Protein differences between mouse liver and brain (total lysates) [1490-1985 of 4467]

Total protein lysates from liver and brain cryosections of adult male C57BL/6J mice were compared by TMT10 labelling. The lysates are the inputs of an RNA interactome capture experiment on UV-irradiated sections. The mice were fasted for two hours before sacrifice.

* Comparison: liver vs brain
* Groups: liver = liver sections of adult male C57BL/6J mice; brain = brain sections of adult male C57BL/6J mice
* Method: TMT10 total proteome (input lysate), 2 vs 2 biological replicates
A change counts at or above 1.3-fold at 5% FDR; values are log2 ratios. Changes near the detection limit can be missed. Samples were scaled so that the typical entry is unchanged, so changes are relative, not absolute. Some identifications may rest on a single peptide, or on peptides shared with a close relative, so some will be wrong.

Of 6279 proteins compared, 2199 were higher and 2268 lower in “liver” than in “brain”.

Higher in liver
* Acyl-CoA thioesterase 12 (Acot12): +1.7
* Bifunctional coenzyme A synthase (Coasy): +1.7
* Peroxisomal leader peptide-processing protease (Tysnd1): +1.7
* Small ribosomal subunit protein uS15 (Rps13): +1.7
* Cysteine and glycine-rich protein 3 (Csrp3): +1.7
* Zinc transporter 7 (Slc30a7): +1.7
* Malonyl-CoA decarboxylase, mitochondrial (Mlycd): +1.7
* Small ribosomal subunit protein RACK1 (Rack1): +1.7
* Alpha-2-antiplasmin (Serpinf2): +1.7
* Hydroxylysine kinase (Hykk): +1.7
* Phosphopantothenate--cysteine ligase (Ppcs): +1.7
* Lysosomal acid glucosylceramidase (Gba1): +1.7
* Folylpolyglutamate synthase, mitochondrial (Fpgs): +1.7
* Aldehyde dehydrogenase X, mitochondrial (Aldh1b1): +1.7
* Stomatin (Stom): +1.7
* Dolichyl-diphosphooligosaccharide--protein glycosyltransferase subunit DAD1 (Dad1): +1.7
* Immunoglobulin kappa constant (Igkc): +1.7
* Protein Ighv1-81 (Ighv1-81): +1.7
* Alpha-N-acetylgalactosaminidase (Naga): +1.7
* Radixin (Rdx): +1.7
* Estradiol 17-beta-dehydrogenase 8 (Hsd17b8): +1.7
* Serine/threonine-protein kinase TAO3 (Taok3): +1.7
* Eif1a protein (Eif1a): +1.7
* Atlastin-3 (Atl3): +1.7
* Fidgetin (Fign): +1.7
* Deoxynucleoside triphosphate triphosphohydrolase SAMHD1 (Samhd1): +1.7
* Protein NipSnap homolog 3B (Nipsnap3b): +1.7
* Desmoplakin (Dsp): +1.7
* Large ribosomal subunit protein uL11 (Rpl12): +1.7
* Glutamine-dependent NAD(+) synthetase (Nadsyn1): +1.7
* Cadherin 1, isoform CRA_b (Cdh1): +1.7
* Hereditary hemochromatosis protein homolog (Hfe): +1.7
* GEL complex subunit OPTI (Rab5if): +1.7
* Oxidoreductase HTATIP2 (Htatip2): +1.7
* 15 kDa selenoprotein (Sep15): +1.7
* Myosin-9 (Myh9): +1.7
* Thiopurine S-methyltransferase (Tpmt): +1.7
* Plasma kallikrein (Klkb1): +1.7
* Glutathione S-transferase Mu 7 (Gstm7): +1.7
* NHS-like protein 2 (Nhsl2): +1.7
* Coatomer subunit zeta-2 (Copz2): +1.7
* Signal transducer and transcription activator 6 (Stat6): +1.7
* Glutaryl-CoA dehydrogenase, mitochondrial (Gcdh): +1.7
* NHL repeat-containing protein 3 (Nhlrc3): +1.7
* Isochorismatase domain-containing protein 1 (Isoc1): +1.7
* Large ribosomal subunit protein eL34 (Rpl34): +1.7
* Protein Pfkfb3 (Pfkfb3): +1.7
* Serine (Or cysteine) peptidase inhibitor, clade A, member 3N, isoform CRA_a (Serpina3n): +1.7
* Ferroptosis suppressor protein 1 (Aifm2): +1.7
* Complement factor H (Cfh): +1.7
* Polypyrimidine tract-binding protein 1 (Ptbp1): +1.7
* 60S ribosomal protein L10 (Rpl10): +1.7
* DDB1- and CUL4-associated factor 8 (Dcaf8): +1.7
* Serine protease inhibitor A3M (Serpina3m): +1.7
* Phosphodiesterase (Pde3a): +1.7
* Partner and localizer of BRCA2 (Palb2): +1.7
* Alpha-1-antitrypsin 1-1 (Serpina1a): +1.7
* Glutathione S-transferase A2 (Gsta2): +1.7
* Vesicle-associated membrane protein 8 (Vamp8): +1.7
* Inter-alpha-trypsin inhibitor heavy chain H1 (Itih1): +1.7
* Arf-GAP with dual PH domain-containing protein 2 (Adap2): +1.7
* DENN domain-containing protein 1A (Dennd1a): +1.7
* Plasma protease C1 inhibitor (Serping1): +1.7
* Glycerol-3-phosphate dehydrogenase (Gpd1): +1.7
* Regulator of microtubule dynamics protein 1 (Rmdn1): +1.7
* ATP-dependent Clp protease ATP-binding subunit clpX-like, mitochondrial (Clpx): +1.7
* 3 beta-hydroxysteroid dehydrogenase/Delta 5-->4-isomerase type 1 (Hsd3b1): +1.7
* ATP-dependent RNA helicase DDX39A (Ddx39a): +1.7
* Eukaryotic initiation factor 4A-I (Eif4a1): +1.7
* Porphobilinogen deaminase (Hmbs): +1.7
* Carnitine O-palmitoyltransferase 2, mitochondrial (Cpt2): +1.7
* Purine nucleoside phosphorylase (Pnp): +1.7
* Lactamase, beta (Lactb): +1.6
* Mitogen-activated protein kinase kinase kinase 15 (Map3k15): +1.6
* Dehydrogenase/reductase SDR family member 1 (Dhrs1): +1.6
* Signal recognition particle subunit SRP72 (Srp72): +1.6
* S-formylglutathione hydrolase (Esd): +1.6
* Aquaporin-11 (Aqp11): +1.6
* Haloacid dehalogenase-like hydrolase domain-containing 5 (Hdhd5): +1.6
* Collagen alpha-2(VI) chain (Col6a2): +1.6
* Small ribosomal subunit protein eS8 (Rps8): +1.6
* Tight junction protein 3 (Tjp3): +1.6
* Collagen alpha-1(XIV) chain (Col14a1): +1.6
* Dehydrogenase/reductase 7 like 1 (Dhrs7l): +1.6
* Inhibitor of Bruton tyrosine kinase (Ibtk): +1.6
* Transmembrane protein 150, isoform CRA_b (Tmem150a): +1.6
* Large ribosomal subunit protein eL28 (Rpl28): +1.6
* Small ribosomal subunit protein eS10 (Rps10): +1.6
* Large ribosomal subunit protein eL8 (Rpl7a): +1.6
* Vitronectin (Vtn): +1.6
* Extracellular matrix protein 1 (Ecm1): +1.6
* 40S ribosomal protein S16 (Rps16): +1.6
* Protein Ighv8-12 (A0A075B5X8): +1.6
* Fibrinogen gamma chain (Fgg): +1.6
* 3-oxoacyl-[acyl-carrier-protein] synthase, mitochondrial (Oxsm): +1.6
* Acyloxyacyl hydrolase (Aoah): +1.6
* Ig kappa chain V-V region HP R16.7 (P01644): +1.6
* Protein Gm20425 (Gm20425): +1.6
* Bax inhibitor 1 (Tmbim6): +1.6
* Acyl-CoA synthetase short-chain family member 3, mitochondrial (Acss3): +1.6
* B-cell receptor-associated protein 31 (Bcap31): +1.6
* Coatomer subunit gamma-1 (Copg1): +1.6
* FERM, ARHGEF and pleckstrin domain-containing protein 2 (Farp2): +1.6
* Programmed cell death protein 4 (Pdcd4): +1.6
* GrpE protein homolog 1, mitochondrial (Grpel1): +1.6
* Apoptosis-inducing factor 1, mitochondrial (Aifm1): +1.6
* Volume-regulated anion channel subunit LRRC8C (Lrrc8c): +1.6
* Acetyl-coenzyme A synthetase, cytoplasmic (Acss2): +1.6
* Proliferation-associated protein 2G4 (Pa2g4): +1.6
* Glucosamine 6-phosphate N-acetyltransferase (Gnpnat1): +1.6
* Protein-glutamine gamma-glutamyltransferase 2 (Tgm2): +1.6
* Superoxide dismutase [Cu-Zn] (Sod1): +1.6
* Protein OS-9 (Os9): +1.6
* Protein Col6a3 (Col6a3): +1.6
* Trans-L-3-hydroxyproline dehydratase (L3hypdh): +1.6
* Small ribosomal subunit protein eS17 (Rps17): +1.6
* Receptor expression-enhancing protein 3 (Reep3): +1.6
* Electron transfer flavoprotein-ubiquinone oxidoreductase, mitochondrial (Etfdh): +1.6
* Mitochondrial antiviral-signaling protein (Mavs): +1.6
* Ileal sodium/bile acid cotransporter (Slc10a2): +1.6
* Transmembrane protein 120A (Tmem120a): +1.6
* Phospholipid-transporting ATPase IC (Atp8b1): +1.6
* Ankyrin repeat and zinc finger domain-containing protein 1 (Ankzf1): +1.6
* GTP:AMP phosphotransferase AK3, mitochondrial (Ak3): +1.6
* Hydroxyacyl-coenzyme A dehydrogenase, mitochondrial (Hadh): +1.6
* Selenocysteine-specific elongation factor (Eefsec): +1.6
* Large ribosomal subunit protein eL33 (Rpl35a): +1.6
* Protein kinase C and casein kinase II substrate protein 3 (Pacsin3): +1.6
* Protein mono-ADP-ribosyltransferase PARP12 (Parp12): +1.6
* Glycine cleavage system H protein, mitochondrial (Gcsh): +1.6
* Metalloreductase STEAP3 (Steap3): +1.6
* Protein Gm20547 (Gm20547): +1.6
* Glutamyl aminopeptidase (Enpep): +1.6
* Peroxisomal targeting signal 2 receptor (Pex7): +1.6
* RNA-binding protein 47 (Rbm47): +1.6
* Fibronectin type-III domain-containing protein 3A (Fndc3a): +1.6
* Alpha-1,3-mannosyl-glycoprotein 2-beta-N-acetylglucosaminyltransferase (Mgat1): +1.6
* Transmembrane protein 56 (Tmem56): +1.6
* Protein transport protein Sec23B (Sec23b): +1.6
* Small ribosomal subunit protein uS2m (Mrps2): +1.6
* Eukaryotic translation initiation factor 4 gamma 1 (Eif4g1): +1.6
* 28S ribosomal protein S35, mitochondrial (Mrps35): +1.6
* Putative helicase MOV-10 (Mov10): +1.6
* Aflatoxin B1 aldehyde reductase member 2 (Akr7a2): +1.6
* Transmembrane protein 53 (Tmem53): +1.6
* Inter alpha-trypsin inhibitor, heavy chain 4 (Itih4): +1.6
* Large ribosomal subunit protein uL6 (Rpl9): +1.6
* Peroxiredoxin-1 (Prdx1): +1.6
* Cytosol aminopeptidase (Lap3): +1.6
* Transmembrane protein 135 (Tmem135): +1.6
* Complement component C8 gamma chain (C8g): +1.6
* Acetoacetyl-CoA synthetase (Aacs): +1.6
* Cytochrome P450 4A10 (Cyp4a10): +1.6
* Aromatic-L-amino-acid decarboxylase (Ddc): +1.6
* Interferon-induced helicase C domain-containing protein 1 (Ifih1): +1.6
* Serine (or cysteine) peptidase inhibitor, clade A, member 3K (Serpina3k): +1.6
* Translocation protein SEC62 (Sec62): +1.6
* Proteasome subunit beta type (Psmb9): +1.6
* Superkiller complex protein 8 (Skic8): +1.5
* Cytochrome P450 20A1 (Cyp20a1): +1.5
* Solute carrier family 25 member 45 (Slc25a45): +1.5
* Regulator of G-protein-signaling 12 (Rgs12): +1.5
* Dual specificity mitogen-activated protein kinase kinase 3 (Map2k3): +1.5
* Large ribosomal subunit protein uL30 (Rpl7): +1.5
* Probable RNA polymerase II nuclear localization protein SLC7A6OS (Slc7a6os): +1.5
* Caspase recruitment domain-containing protein 11 (Card11): +1.5
* Sister chromatid cohesion protein PDS5 homolog A (Pds5a): +1.5
* Ornithine aminotransferase, mitochondrial (Oat): +1.5
* Ubiquitin carboxyl-terminal hydrolase 16 (Usp16): +1.5
* Transmembrane protein 19 (Tmem19): +1.5
* DnaJ homolog subfamily B member 11 (Dnajb11): +1.5
* Filamin-B (Flnb): +1.5
* Ig heavy chain V region 6.96 (P18528): +1.5
* Trimethyllysine dioxygenase, mitochondrial (Tmlhe): +1.5
* Glutathione S-transferase Mu 2 (Gstm2): +1.5
* Sodium/hydrogen exchanger 9 (Slc9a9): +1.5
* Platelet glycoprotein 4 (Cd36): +1.5
* Surfeit gene 4, isoform CRA_a (Surf4): +1.5
* Glutamate--cysteine ligase regulatory subunit (Gclm): +1.5
* Solute carrier organic anion transporter family member 1A5 (Slco1a5): +1.5
* Glutamate dehydrogenase 1, mitochondrial (Glud1): +1.5
* Phospholipid scramblase 1 (Plscr1): +1.5
* Synaptogyrin 2, isoform CRA_c (Syngr2): +1.5
* Coagulation factor XIII B chain (F13b): +1.5
* Nucleolar RNA helicase 2 (Ddx21): +1.5
* Carbonic anhydrase 5A, mitochondrial (Ca5a): +1.5
* Ribosomal L1 domain-containing protein 1 (Rsl1d1): +1.5
* Coatomer subunit beta (Copb1): +1.5
* Low density lipoprotein receptor adapter protein 1 (Ldlrap1): +1.5
* Signal recognition particle subunit SRP68 (Srp68): +1.5
* Retinol dehydrogenase 11 (Rdh11): +1.5
* TRIO and F-actin-binding protein (Triobp): +1.5
* Protein max (Max): +1.5
* 3-oxoacyl-[acyl-carrier-protein] reductase (Cbr4): +1.5
* Lumican (Lum): +1.5
* Fibrinogen beta chain (Fgb): +1.5
* Haptoglobin (Hp): +1.5
* H-2 class I histocompatibility antigen, D-B alpha chain (H2-D1): +1.5
* N-myc-interactor (Nmi): +1.5
* 3-hydroxyisobutyryl-CoA hydrolase, mitochondrial (Hibch): +1.5
* Integrator complex subunit 5 (Gm49416): +1.5
* Phosphomannomutase (Pmm2): +1.5
* Prothrombin (F2): +1.5
* Ergosterol biosynthetic protein 28 homolog (Erg28): +1.5
* Apolipoprotein A-II (Apoa2): +1.5
* Monocarboxylate transporter 12 (Slc16a12): +1.5
* Interferon-induced, double-stranded RNA-activated protein kinase (Eif2ak2): +1.5
* Collagen alpha-1(XVIII) chain (Col18a1): +1.5
* Very-long-chain 3-oxoacyl-CoA reductase (Hsd17b12): +1.5
* 40S ribosomal protein S28 (Rps28): +1.5
* Clarin-3 (Clrn3): +1.5
* Lysosomal thioesterase PPT2 (Ppt2): +1.5
* Small ribosomal subunit protein uS10 (Rps20): +1.5
* Vacuolar protein sorting-associated protein 4B (Vps4b): +1.5
* Lipid droplet-regulating VLDL assembly factor AUP1 (Aup1): +1.5
* Proline dehydrogenase 1, mitochondrial (Prodh): +1.5
* Neutral alpha-glucosidase C (Ganc): +1.5
* Retinol dehydrogenase 16 (Rdh16): +1.5
* Sperm-specific antigen 2 homolog (Ssfa2): +1.5
* DnaJ homolog subfamily C member 21 (Dnajc21): +1.5
* Protein Slc17a3 (Slc17a3): +1.5
* Acylcarnitine hydrolase (Ces2c): +1.5
* MCG13781, isoform CRA_b (Slc22a5): +1.5
* Peroxisomal biogenesis factor 3 (Pex3): +1.5
* SERPINE1 mRNA-binding protein 1 (Serbp1): +1.5
* Hepatocyte growth factor activator (Hgfac): +1.5
* 2-oxoisovalerate dehydrogenase subunit alpha, mitochondrial (Bckdha): +1.5
* Apolipoprotein C-III (Apoc3): +1.5
* 5-oxoprolinase (Oplah): +1.5
* Cell growth-regulating nucleolar protein (Lyar): +1.5
* ATP-binding cassette sub-family B member 10, mitochondrial (Abcb10): +1.5
* Acid trehalase-like protein 1 (Athl1): +1.5
* N-acetyltransferase 8 (Nat8): +1.5
* Methylthioribose-1-phosphate isomerase (Mri1): +1.5
* UPF0598 protein C8orf82 homolog (Q8VE95): +1.5
* Torsin-1A-interacting protein 1 (Tor1aip1): +1.5
* Golgi apparatus membrane protein TVP23 homolog B (Tvp23b): +1.5
* Pleckstrin homology-like domain family B member 2 (Phldb2): +1.4
* C-type lectin domain family 2 member D (Clec2d): +1.4
* Lysosomal dipeptide transporter MFSD1 (Mfsd1): +1.4
* Polypyrimidine tract-binding protein 3 (Ptbp3): +1.4
* C2 domain-containing protein 2 (C2cd2): +1.4
* Coiled-coil domain-containing protein 124 (Ccdc124): +1.4
* Peroxisome assembly protein 26 (Pex26): +1.4
* PAT complex subunit CCDC47 (Ccdc47): +1.4
* Short-chain specific acyl-CoA dehydrogenase, mitochondrial (Acads): +1.4
* Protein Tnxb (Tnxb): +1.4
* Small ribosomal subunit protein uS7 (Rps5): +1.4

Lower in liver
* Enolase-phosphatase E1 (Enoph1): -2.1
* Secretory carrier membrane protein 1 (Scamp1): -2.1
* BEN domain-containing protein 6 (Bend6): -2.1
* Gamma-aminobutyric acid type B receptor subunit 2 (Gabbr2): -2.1
* Pyrroline-5-carboxylate reductase (Pycr2): -2.1
* Serine/threonine-protein phosphatase 2A 56 kDa regulatory subunit beta isoform (Ppp2r5b): -2.1
* Transcription elongation factor A protein-like 3 (Tceal3): -2.1
* MICOS complex subunit Mic25 (Chchd6): -2.1
* CLIP-associating protein 1 (Clasp1): -2.1
* Glypican 1, isoform CRA_c (Gpc1): -2.1
* (E3-independent) E2 ubiquitin-conjugating enzyme UBE2O (Ube2o): -2.1
* Adhesion G protein-coupled receptor B1 (Adgrb1): -2.1
* Atlastin-1 (Atl1): -2.1
* Sodium/hydrogen exchanger (Slc9a1): -2.1
* Myeloid leukemia factor 2 (Mlf2): -2.1
* Stathmin-4 (Stmn4): -2.1
* Disintegrin and metalloproteinase domain-containing protein 23 (Adam23): -2.1
* Transporter (Slc6a5): -2.1
* H1 histone family, member X (H1fx): -2.1
* cAMP-dependent protein kinase type II-beta regulatory subunit (Prkar2b): -2.1
* C-Jun-amino-terminal kinase-interacting protein 3 (Mapk8ip3): -2.1
* Protein MTSS 2 (Mtss2): -2.1
* Calcium/calmodulin-dependent protein kinase type IV (Camk4): -2.1
* Pre-rRNA-processing protein TSR2 homolog (Tsr2): -2.1
* Ephexin-1 (Ngef): -2.1
* BDNF/NT-3 growth factors receptor (Ntrk2): -2.0
* MCG2960, isoform CRA_b (Steap2): -2.0
* Calcium/calmodulin-dependent protein kinase kinase 2 (Camkk2): -2.0
* 2-hydroxyacylsphingosine 1-beta-galactosyltransferase (Ugt8): -2.0
* Protein TMED8 (Tmed8): -2.0
* Cyclin-dependent kinase-like 5 (Cdkl5): -2.0
* SH3 domain-binding glutamic acid-rich-like protein 3 (Sh3bgrl3): -2.0
* Delta-1-pyrroline-5-carboxylate synthase (Aldh18a1): -2.0
* Tyrosine-protein phosphatase non-receptor type 4 (Ptpn4): -2.0
* Protein Sptbn4 (Sptbn4): -2.0
* Guanine nucleotide binding protein, alpha stimulating, olfactory type (Gnal): -2.0
* Sodium channel regulatory subunit beta-1 (Scn1b): -2.0
* Wolframin (Wfs1): -2.0
* Ras-related protein Rab-2B (Rab2b): -2.0
* Protein unc-13 homolog A (Unc13a): -2.0
* Thrombospondin type-1 domain-containing protein 7A (Thsd7a): -2.0
* AP-3 complex subunit mu-2 (Ap3m2): -2.0
* Fascin (Fscn1): -2.0
* Voltage-dependent P/Q-type calcium channel subunit alpha-1A (Cacna1a): -2.0
* Protein farnesyltransferase subunit beta (Fntb): -2.0
* E3 ubiquitin-protein ligase HECW2 (Hecw2): -2.0
* Rho GTPase-activating protein 33 (Arhgap33): -2.0
* Cyclin-dependent kinase 18 (Cdk18): -2.0
* Ral GTPase-activating protein subunit alpha-1 (Ralgapa1): -2.0
* Centrosomal protein of 170 kDa (Cep170): -2.0
* Ankyrin-3 (Ank3): -2.0
* Neuronal pentraxin receptor (E9PZM8): -2.0
* Inositol-trisphosphate 3-kinase A (Itpka): -2.0
* Large neutral amino acids transporter small subunit 4 (Slc43a2): -2.0
* Monofunctional C1-tetrahydrofolate synthase, mitochondrial (Mthfd1l): -2.0
* C-terminal-binding protein 1 (Ctbp1): -2.0
* Serine/threonine-protein kinase B-raf (Braf): -2.0
* Rho GTPase-activating protein 44 (Arhgap44): -2.0
* Secernin-1 (Scrn1): -2.0
* RUN domain-containing protein 3A (Rundc3a): -2.0
* Lysosome-associated membrane glycoprotein 5 (Lamp5): -2.0
* T-lymphoma invasion and metastasis-inducing protein 1 (Tiam1): -2.0
* Myelin protein P0 (Mpz): -2.0
* Metabotropic glutamate receptor 7 (Grm7): -2.0
* Gamma-aminobutyric acid receptor subunit alpha-1 (Gabra1): -2.0
* EGF-like repeat and discoidin I-like domain-containing protein 3 (Edil3): -2.0
* Latexin (Lxn): -2.0
* WD repeat-containing protein 41 (Wdr41): -2.0
* Calcium/calmodulin-dependent protein kinase type 1D (Camk1d): -2.0
* F-box/LRR-repeat protein 16 (Fbxl16): -2.0
* Serine/threonine-protein kinase 32C (Stk32c): -2.0
* Glycogen synthase kinase-3 beta (Gsk3b): -2.0
* Kinesin-like protein KIF21A (Kif21a): -2.0
* 14-3-3 protein zeta/delta (Ywhaz): -2.0
* Lysophospholipase D GDPD1 (Gdpd1): -2.0
* Leukocyte elastase inhibitor A (Serpinb1a): -2.0
* Protein tweety homolog 3 (Ttyh3): -2.0
* ARF6 guanine nucleotide exchange factor IQArfGEF (Iqsec2): -2.0
* Synaptotagmin III, isoform CRA_a (Syt3): -2.0
* Serine/threonine-protein phosphatase 2A 56 kDa regulatory subunit epsilon isoform (Ppp2r5e): -2.0
* Receptor expression-enhancing protein (Reep5): -2.0
* UBX domain-containing protein 6 (Ubxn6): -2.0
* Ras GTPase-activating protein 3 (Rasa3): -1.9
* Tubulin beta-1 chain (Tubb1): -1.9
* RAB30, member RAS oncogene family, isoform CRA_a (Rab30): -1.9
* AP-2 complex subunit mu (Ap2m1): -1.9
* Lactadherin (Mfge8): -1.9
* Lysophosphatidic acid receptor 1 (Lpar1): -1.9
* Kinase suppressor of Ras 2 (Ksr2): -1.9
* SURP and G-patch domain-containing protein 2 (Sugp2): -1.9
* Puromycin-sensitive aminopeptidase (Npepps): -1.9
* Diacylglycerol kinase (Dgkz): -1.9
* Copine-4 (Cpne4): -1.9
* Protein Evi5l (Evi5l): -1.9
* Actin-binding protein WASF3 (Wasf3): -1.9
* Abl interactor 2 (Abi2): -1.9
* Microtubule cross-linking factor 1 (Mtcl1): -1.9
* EF-hand domain-containing protein D2 (Efhd2): -1.9
* Nck-associated protein 1 (Nckap1): -1.9
* Phosphatidylinositol 4-phosphate 5-kinase type-1 gamma (Pip5k1c): -1.9
* Protein 6330403A02Rik (Stum): -1.9
* SRSF protein kinase 2 (Srpk2): -1.9
* Transmembrane protein 263 (Tmem263): -1.9
* Cyclin-dependent kinase 4 (Cdk4): -1.9
* 14-3-3 protein theta (Ywhaq): -1.9
* Neuron navigator 1 (Nav1): -1.9
* Protein tyrosine phosphatase receptor type N (Ptprn): -1.9
* Dolichyl-diphosphooligosaccharide--protein glycosyltransferase subunit TUSC3 (Tusc3): -1.9
* Proton myo-inositol cotransporter (Slc2a13): -1.9
* Glia maturation factor beta (Gmfb): -1.9
* RING finger protein 214 (Rnf214): -1.9
* Neurofibromin (Nf1): -1.9
* Threonine synthase-like 1 (Thnsl1): -1.9
* Kinesin-like protein (Kif3b): -1.9
* Amyloid-beta precursor protein (App): -1.9
* Regulator of G-protein-signaling 7 (Rgs7): -1.9
* Sphingosine 1-phosphate receptor 1 (S1pr1): -1.9
* Echinoderm microtubule-associated protein-like 1 (Eml1): -1.9
* Phosphatidylinositol 3,4,5-trisphosphate-dependent Rac exchanger 2 protein (Prex2): -1.9
* Gamma-aminobutyric acid receptor-associated protein-like 2 (Gabarapl2): -1.9
* Muscarinic acetylcholine receptor M1 (Chrm1): -1.9
* cAMP and cAMP-inhibited cGMP 3',5'-cyclic phosphodiesterase 10A (Pde10a): -1.9
* TSC22 domain family protein 1 (Tsc22d1): -1.9
* Protein cereblon (Crbn): -1.9
* Formin-like 1, isoform CRA_c (Fmnl1): -1.9
* SH3 domain-containing kinase-binding protein 1 (Sh3kbp1): -1.9
* cAMP-dependent protein kinase catalytic subunit alpha (Prkaca): -1.9
* Transporter (Slc6a17): -1.9
* Cytoplasmic dynein 1 intermediate chain 1 (Dync1i1): -1.9
* Pleckstrin homology domain-containing family D member 1 (Plekhd1): -1.9
* Myotubularin-related protein 5 (Sbf1): -1.9
* Inactive phospholipase C-like protein 2 (Plcl2): -1.9
* Dynein heavy chain 2, axonemal (Dnah2): -1.9
* Ryanodine receptor 2 (Ryr2): -1.9
* Alpha-tubulin N-acetyltransferase 1 (Atat1): -1.9
* WD repeat-containing protein 47 (Wdr47): -1.9
* Diacylglycerol kinase theta (Dgkq): -1.9
* MAGUK p55 subfamily member 3 (Mpp3): -1.9
* Engulfment and cell motility protein 2 (Elmo2): -1.9
* Copine-7 (Cpne7): -1.9
* Carbonic anhydrase-related protein (Ca8): -1.9
* C2 domain-containing protein 5 (C2cd5): -1.9
* Protein O-GlcNAcase (Oga): -1.9
* Leucine zipper putative tumor suppressor 3 (Lzts3): -1.8
* Twinfilin-2 (Twf2): -1.8
* L-lactate dehydrogenase B chain (Ldhb): -1.8
* PEX5-related protein (Pex5l): -1.8
* Epidermal growth factor receptor kinase substrate 8 (Eps8): -1.8
* Rho-associated protein kinase (Rock2): -1.8
* Junctional adhesion molecule B (Jam2): -1.8
* Protein S100-B (S100b): -1.8
* Protein-serine/threonine kinase (Adrbk1): -1.8
* VPS10 domain-containing receptor SorCS1 (Sorcs1): -1.8
* Prominin-1 (Prom1): -1.8
* E3 ubiquitin-protein ligase TTC3 (Ttc3): -1.8
* 5'-nucleotidase domain-containing protein 3 (Nt5dc3): -1.8
* PDZ domain-containing protein GIPC1 (Gipc1): -1.8
* Heterogeneous nuclear ribonucleoprotein D-like (Hnrnpdl): -1.8
* Protein Nrxn2 (Nrxn2): -1.8
* MAP7 domain-containing protein 1 (Map7d1): -1.8
* Phosphatidylinositol 5-phosphate 4-kinase type-2 alpha (Pip4k2a): -1.8
* Diacylglycerol kinase eta (Dgkh): -1.8
* Regulating synaptic membrane exocytosis 2 (Rims2): -1.8
* Brain-enriched guanylate kinase-associated protein (Begain): -1.8
* Glutamate receptor ionotropic, NMDA 2B (Grin2b): -1.8
* NAD(+) hydrolase SARM1 (Sarm1): -1.8
* cAMP-dependent protein kinase catalytic subunit beta (Prkacb): -1.8
* Protein-serine O-palmitoleoyltransferase porcupine (Porcn): -1.8
* Contactin-4 (Cntn4): -1.8
* Protein tyrosine phosphatase, receptor type, f polypeptide (PTPRF),-interacting protein (liprin), alpha 4 (Ppfia4): -1.8
* Osmosensitive cation channel TMEM63C (Tmem63c): -1.8
* Brain-specific angiogenesis inhibitor 1-associated protein 2 (Baiap2): -1.8
* RAB35, member RAS oncogene family (Rab35): -1.8
* AP-2 complex subunit beta (Ap2b1): -1.8
* GRIP1-associated protein 1 (Gripap1): -1.8
* Mitochondrial import receptor subunit TOM40B (Tomm40l): -1.8
* Sortilin (Sort1): -1.8
* Phospholipid phosphatase-related protein type 3 (Plppr3): -1.8
* Adenylate cyclase type 9 (Adcy9): -1.8
* PC4 and SFRS1-interacting protein (Psip1): -1.8
* Rho guanine nucleotide exchange factor 33 (Arhgef33): -1.8
* MAP/microtubule affinity-regulating kinase 3 (Mark3): -1.8
* Transmembrane and coiled-coil domains protein 2 (Tmcc2): -1.8
* Unconventional myosin-Id (Myo1d): -1.8
* NADP-dependent malic enzyme, mitochondrial (Me3): -1.8
* Actin-related protein 10 (Actr10): -1.8
* Homer protein homolog 3 (Homer3): -1.8
* Myotubularin-related protein 9 (Mtmr9): -1.8
* E3 ubiquitin-protein ligase TRIM32 (Trim32): -1.8
* Ectonucleotide pyrophosphatase/phosphodiesterase family member 6 (Enpp6): -1.8
* Pleckstrin homology domain-containing family A member 1 (Plekha1): -1.8
* Cytoplasmic phosphatidylinositol transfer protein 1 (Pitpnc1): -1.8
* SH3 and multiple ankyrin repeat domains protein 3 (Shank3): -1.8
* Alpha-centractin (Actr1a): -1.8
* Dystonin (Dst): -1.8
* Mitogen-activated protein kinase 1 (Mapk1): -1.8
* Gasdermin-E (Gsdme): -1.8
* Tetratricopeptide repeat protein 5 (Ttc5): -1.8
* Thioredoxin-related transmembrane protein 4 (Tmx4): -1.8
* Microtubule-associated protein (Map4): -1.8
* Protein furry homolog (Fry): -1.8
* Plexin-A2 (Plxna2): -1.8
* Actin-related protein 2/3 complex subunit 1A (Arpc1a): -1.8
* ADP-ribosylation factor-like protein 8A (Arl8a): -1.8
* Ephrin type-B receptor 2 (Ephb2): -1.8
* Cytoplasmic dynein 1 light intermediate chain 2 (Dync1li2): -1.8
* Cytohesin-1 (Cyth1): -1.7
* Sortilin-related receptor (Sorl1): -1.7
* Sacsin (Sacs): -1.7
* Glucose-6-phosphatase 3 (G6pc3): -1.7
* 14-3-3 protein beta/alpha (Ywhab): -1.7
* RAB9B, member RAS oncogene family (Rab9b): -1.7
* Formin-like protein 2 (Fmnl2): -1.7
* Syntaxin-12 (Stx12): -1.7
* Receptor-type tyrosine-protein phosphatase N2 (Ptprn2): -1.7
* Hyccin 2 (Hycc2): -1.7
* ProSAAS (Pcsk1n): -1.7
* Pleiotrophin (Ptn): -1.7
* Syntaxin-binding protein 6 (Stxbp6): -1.7
* Calbindin (Calb1): -1.7
* Aldehyde dehydrogenase (Aldh3b1): -1.7
* Neuropilin-2 (Nrp2): -1.7
* Acetylcholinesterase (Ache): -1.7
* Protein phosphatase PTC7 homolog (Pptc7): -1.7
* Golgi-associated plant pathogenesis-related protein 1 (Glipr2): -1.7
* Phospholipid-transporting ATPase (Atp9a): -1.7
* Intraflagellar transport protein 122 homolog (Ift122): -1.7
* BTB/POZ domain-containing protein KCTD8 (Kctd8): -1.7
* Protein Ahnak2 (Ahnak2): -1.7
* Protein HID1 (Hid1): -1.7
* Adhesion G protein-coupled receptor B3 (Adgrb3): -1.7
* Phosphatidylserine synthase 2 (Ptdss2): -1.7
* Semaphorin-4D (Sema4d): -1.7
* Asparagine synthetase [glutamine-hydrolyzing] (Asns): -1.7
* Arf-GAP with SH3 domain, ANK repeat and PH domain-containing protein 1 (Asap1): -1.7
* Calcium-binding and coiled-coil domain-containing protein 1 (Calcoco1): -1.7
* Small VCP/p97-interacting protein (Svip): -1.7
* Synaptopodin (Synpo): -1.7
* Rho-related GTP-binding protein RhoG (Rhog): -1.7
* Vascular cell adhesion protein 1 (Vcam1): -1.7
* UDP-N-acetylglucosamine--peptide N-acetylglucosaminyltransferase 110 kDa subunit (Ogt): -1.7
* Potassium voltage-gated channel subfamily A member 1 (Kcna1): -1.7
* Isocitrate dehydrogenase [NAD] subunit alpha, mitochondrial (Idh3a): -1.7
* Long chain acyl-CoA synthetase 6 isoform 3 (Acsl6): -1.7
* Volume-regulated anion channel subunit LRRC8A (Lrrc8a): -1.7
* Serine/threonine-protein phosphatase 2A 55 kDa regulatory subunit B delta isoform (Ppp2r2d): -1.7
* Leucine-rich repeat and immunoglobulin-like domain-containing nogo receptor-interacting protein 1 (Lingo1): -1.7
* Adenylate cyclase type 5 (Adcy5): -1.7